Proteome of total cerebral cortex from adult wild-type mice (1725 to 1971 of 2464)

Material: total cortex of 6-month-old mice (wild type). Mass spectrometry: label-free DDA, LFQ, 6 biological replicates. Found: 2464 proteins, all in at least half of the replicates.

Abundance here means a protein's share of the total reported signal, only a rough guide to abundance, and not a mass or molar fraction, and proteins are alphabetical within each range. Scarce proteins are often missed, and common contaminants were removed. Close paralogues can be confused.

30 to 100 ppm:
Abcb1a
Acsl1
Adissp
Afdn
Ahcyl2
Ank1
Anpep
Apba1
Arl6ip1
Atg3
Brsk1
Capns1
Carhsp1
Cdc42bpb
Clpp
Copg1
Coro7
Cryl1
Cyfip1
Denr
Dlgap1
Dnaja4
Dnajb11
Dnajc11
Dst
Efr3b
Eif2s3x/Eif2s3y
Ephx1
Ergic1
Eri3
Exoc3
FAM120A
Fn3krp
Gclm
Ggt7
Gpc1
Jpt1
Lamp2
Lnpk
Magi1
Mob4
Myo6
Ndufa11
Nf1
Nln
Pck2
Pcyox1
Pfdn1
Pitpnb
Plpp3
Ppp1r21
Prkca
Psmd4
Psmd5
Ranbp2
Rbm14
Rimbp2
Rims1
Rmdn3
Ruvbl2
Serpina1d
Slc25a18
Snap29
Strn4
Svip
Syt12
Tagln
Tecpr1
Top1
Tsnax
Txnrd2
Uba2
Ubqln1
Ubr4

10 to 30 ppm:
Acss2
Actl6b
Actr10
Adcy5
Agap3
Aip
Alad
Ampd2
Ap3s1
Arcn1
Arf4
Arhgap35
Arhgap39
Arhgap44
Arhgdib
Armc10
Asns
Atad3a
Atl2
Atxn2l
Bag6
Bcl2l13
Bola1
Braf
Brsk2
C1ql3/C1ql2
Cacng3
Camk1
Ccdc136
Ccsap
Cd34
Cdc42ep4
Cdkl5
Cfap36
Ciapin1
Cit
Clasp1
Clint1
Cmtr1
Copb2
Copz1
Cpt1c
Crat
Cul1
Cyb5r1
Dcaf7
Dclk2
Dnajb1
Dnajb4
Eci2
Eif3d
Eif3e
Eif3f
Eif3h
Eif4g2
Eipr1
Elfn2
Elmo2
Eml2
Exoc2
Exoc5
Exoc7
Exoc8
Faah
Fgb
Fgf12/Fgf14
Gak
Gatad2b
Gcsh
Gga3
Gstk1
Hapln4
Hcn1
Hmgcs1
Homer2
Htt
Huwe1
Irgq
Isca1
Iscu
Isoc2a
Kbtbd11
Kiaa1549
Kif3b
Kpna4
Kras
Luc7l3
Lypla1
M6pr
Marcksl1
Mark1
Mcee
Mrrf
Nans
Necab1
Nedd4l
Nfs1
Nlgn2
Nmral1
Nmt2
Nucks1
Nup155
Oga
Opa3
Pdcd10
Pdk3
Pdp1
Pdpk1
Pef1
Pfdn5
Pfdn6
Pgrmc2
Pithd1
Plcl1
Pnp
Ppp2r5a
Psmd14
Ptpn23
Q91V76 Ester hydrolase C11orf54 homolog
Qki
Rab21
Rab23
Rab8a
Rabgap1
Rabl6
Raly
Rbm8a
Rcc2
Reps2
Rgs17
Rnf14
Rpl28
Rpl34
Rpl35
Rpl38
Rps26
Rrbp1
Sacm1l
Sclt1
Sec13
Selenbp1/Selenbp2
Sf3b3
Sh3bgrl2
Slc27a4
Slc6a9
Slc9a1
Slirp
Smap2
Snta1
Sord
Ssr4
Stim1
Sult4a1
Tanc2
Tfrc
Tiam2
Tjp2
Tmed2
Tmod1
Tnik
Tomm34
Trappc3
Txndc12
Ube3a
Uchl5
Ufc1
Usp15
Vcpip1
Vps50
Vps52
Vti1b
Wdr44
Zfr